== Deoxynucleotidyltransferase terminal-interacting protein 2 (DNTTIP2), Bos taurus [Q0P5H2] ==

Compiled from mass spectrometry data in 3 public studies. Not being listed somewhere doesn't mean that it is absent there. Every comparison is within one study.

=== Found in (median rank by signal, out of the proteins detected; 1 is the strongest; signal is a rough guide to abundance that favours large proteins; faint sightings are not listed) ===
MDBK cells — no. 1200 of 3100 (1 study)
MDBK cells (Bos taurus with Caprine alphaherpesvirus 1) — no. 1200 of 3100 (1 study)
myoblasts — no. 1900 of 4800 (1 study)
testis — no. 2700 of 4400 (1 study)

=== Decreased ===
conventional differentiation medium vs undifferentiated myoblasts in myoblast medium — primary bovine myoblast lines derived from skeletal muscle and expanded in culture — 1.6x (n=2)